# Rhodotorula toruloides RHTO_00556 – Pyridoxine 4-dehydrogenase

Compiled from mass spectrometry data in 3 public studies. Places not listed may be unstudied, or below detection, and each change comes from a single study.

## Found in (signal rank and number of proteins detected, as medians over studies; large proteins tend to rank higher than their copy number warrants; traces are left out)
cultured cells	#490 of 3000 (2 studies, 400 to 570)

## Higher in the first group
xylose vs glucose as sole carbon source [Rhodotorula toruloides CBS 14 cells grown in batch bioreactor cultures under nitrogen limitation]: 5.8× (n=3)
xylose vs glucose as carbon source, exponential phase [Rhodotorula toruloides CCT 7815 cells grown in batch bioreactors in chemically defined mineral medium]: 72× (n=2)

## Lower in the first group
120 h stationary phase vs 48 h exponential phase [Rhodotorula toruloides cells grown on xylose in batch bioreactors]: 1.7× (n=3)
168 h late stationary phase vs 48 h exponential phase [Rhodotorula toruloides cells grown on xylose in batch bioreactors]: 2× (n=3)